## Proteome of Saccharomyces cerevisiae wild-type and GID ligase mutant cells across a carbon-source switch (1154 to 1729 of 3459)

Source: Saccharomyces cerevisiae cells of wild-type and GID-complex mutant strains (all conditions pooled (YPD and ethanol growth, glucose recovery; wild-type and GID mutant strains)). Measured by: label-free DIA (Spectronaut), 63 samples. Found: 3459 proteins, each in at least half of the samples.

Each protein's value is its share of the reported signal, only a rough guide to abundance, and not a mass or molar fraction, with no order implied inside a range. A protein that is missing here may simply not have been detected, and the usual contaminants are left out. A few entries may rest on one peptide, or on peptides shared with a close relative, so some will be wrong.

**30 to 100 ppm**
AAH1
AAP1
ABP140
ACK1
ADE8
AFG3
AIM18
AIM21
AIM24
AKR2
ALB1
ALD3
ALG12
ALG6
AMD1
AOS1
APL6
APS1
ARC19
ARF3
ARG5,6
ARG7
ARI1
ARL1
ARO7
ARP5
ARP9
ATG44
ATG8
ATP11
BAR1
BCH1
BCP1
BET3
BIO2
BMS1
BNA4
BNA5
BRO1
BUD20
BUR6
CAB2
CAB4
CAJ1
CAP2
CBP3
CBP6
CCR4
CCS1
CDC42
CDC9
CHS5
CIC1
CIR2
CKA1
CKA2
CKB1
CKB2
CKI1
CMK1
CMK2
CNA1
COA6
COX1
COX15
COX20
CPA1
CPP1
CPT1
CSE1
CSL4
CSR1
CTA1
CTR1
CTS1
CTT1
CWH41
CWH43
CYB2
CYT2
DAL7
DAP1
DBP10
DDP1
DID2
DIS3
DOA1
DOG2
DOS2
DOT5
DPL1
DPP1
DRS1
DSE4
DSL1
DST1
EAP1
EBP2
ECM14
ECM16
ECM19
EFG1
EFM5
EGO2
EHD3
ELF1
ELP2
EMC1
EMC2
EMP47
EMP70
ENP1
ERB1
ERG1
ERG25
ERG27
ERG3
ERO1
ERP4
ERV1
ESS1
ETT1
EUG1
EXG1
EXO70
EXP1
FAA2
FCF2
FES1
FIS1
FMP10
FMP46
FOL2
FOX2
FPR4
FRA1
FSF1
FUS3
FYV8
GBP2
GCD1
GCD2
GCD7
GDA1
GET1
GGA1
GIM3
GIM4
GLC8
GLO1
GLO2
GND2
GNP1
GOS1
GPA1
GPA2
GPM2
GRE2
GSC2
GSH2
GTR2
GUT1
HAL9
HAS1
HAT1
HBN1
HDA2
HEK2
HEM2
HEM3
HER2
HGH1
HHO1
HIR2
HMT1
HOC1
HSL7
HST4
HUB1
HXT1
IAH1
IES3
ILV1
IMD2
IMP4
INO80
IPI3
IRC24
IRE1
ISN1
ISW1
IXR1
KAP104
KIN1
KRE2
KRE33
KRE6
KTR1
KTR3
LAS17
LCB1
LCB2
LCB3
LDH1
LEU9
LHS1
LIP1
LSB1
LSG1
LSM1
LSM12
LTP1
LYS4
MAS2
MCD4
MCM1
MCM4
MDG1
MDJ1
MDL1
MDM36
MED11
MEF2
MET18
MET5
MET7
MGM101
MHO1
MIA40
MIC12
MIC26
MIC27
MIX14
MMT2
MNN10
MNN2
MNN5
MOG1
MPD2
MRI1
MRP2
MRP21
MRP7
MRPL13
MRPL17
MRPL19
MRPL25
MRPL28
MRPL3
MRPL33
MRPL35
MRPL38
MRPL39
MRPL49
MRPL7
MRPS17
MRPS5
MRPS8
MSF1
MSS116
MSS51
MTR4
MXR1
MXR2
NAB3
NAS6
NBR9
NCE103
NCR1
NET1
NFU1
NIC96
NIF3
NIP7
NIT3
NMA111
NMD3
NMT1
NOC2
NOG2
NOP12
NOP13
NOP15
NOP16
NOP4
NOP6
NOP8
NSA2
NSG2
NTH1
NUC1
NUP145
NUP159
NUP57
NYV1
OAC1
OCA1
OLE1
OMA1
OPI10
OPI3
ORM2
OSH6
OST1
OST3
OXP1
PAC10
PAF1
PAM16
PAM17
PAN1
PAN6
PAR32
PAT1
PBA1
PBP4
PBR1
PBS2
PBY1
PDR16
PET123
PEX30
PGA2
PHO13
PHO81
PHO85
PHS1
PIB2
PIC2
PIM1
PMA2
PMR1
PMT4
PNG1
POB3
POM152
POS5
PPA2
PPH22
PPM2
PPN1
PPT1
PRE4
PRM15
PRO1
PRP40
PRP5
PRS2
PRS4
PSE1
PST1
PTC2
PTH2
PTM1
PTP1
PUF3
PUS7
PYK2
QNS1
RAD14
RBL2
RCF1
RCK2
RCN2
REH1
REP2
RER1
RET3
RFA1
RFA2
RFA3
RFC2
RFS1
RFT1
RHO5
RIO2
RNA14
RPA12
RPB10
RPB11
RPB5
RPB9
RPC25
RPC37
RPE1
RPF2
RPL22B
RPL33B
RPN14
RPN3
RPS21B
RQC1
RRI2
RRP1
RRP14
RRP3
RRP46
RRP8
RRP9
RRT14
RSC8
RSC9
RSM26
RSM27
RTT106
SAM50
SBH1
SCO1
SCO2
SDH5
SDS22
SDS23
SEA4
SEC16
SEC5
SEC62
SEC65
SEC66
SEC7
SER2
SER33
SET5
SEY1
SFB3
SFH1
SFH5
SFT2
SGN1
SHE2
SHS1
SIL1
SIN3
SIT4
SKI8
SLA2
SLC1
SLM1
SLT2
SMC1
SMI1
SML1
SNC1
SNF4
SNF7
SNU114
SOK2
SOL1
SOL2
SOL3
SOL4
SOP4
SPN1
SPS19
SQT1
SRB8
SRP14
SRP21
SRP68
SSQ1
STE2
STE23
STE24
STT3
STU2
STV1
SUB1
SUC2
SVF1
SXM1
TAE1
TAF5
TDA10
TDA3
TED1
TFC3
TFG1
TIM22
TMA16
TMA46
TMA64
TMT1
TOF1
TOR2
TPA1
TPK2
TPK3
TRM1
TRM112
TRM8
TSC13
TSR4
TUB3
TUP1
TVP23
TWF1
TY1A-LR4
UBP1
UBX4
UBX5
UGA2
UTP7
UTP8
UTR4
VAR1
VBA4
VHS3
VID27
VIP1
VOA1
VPS21
VPS24
VPS27
VPS41
VPS45
VPS74
VRG4
VTC2
XKS1
XPT1
YAR1
YBL029C-A
YBL036C
YBR096W
YBR255C-A
YCG1
YCK1
YCR051W
YCR090C
YDL144C
YDL157C
YER010C
YFR006W
YGL242C
YGR054W
YGR210C
YGR250C
YHR097C
YHR138C
YIL002W-A
YIL108W
YIL161W
YIM1
YIR035C
YJR096W
YJR142W
YJU3
YKL100C
YKR018C
YLR257W
YLR361C-A
YLR363W-A
YLR413W
YME1
YML079W
YML6
YMR074C
YMR090W
YNL108C
YNL194C
YOL057W
YOL098C
YOR1
YOR131C
YOR283W
YPK2
YPQ1
YPR063C
YPR148C
YPT32
YPT6
YRA2
YRB2
YSC84
YTM1
ZRC1
ZTA1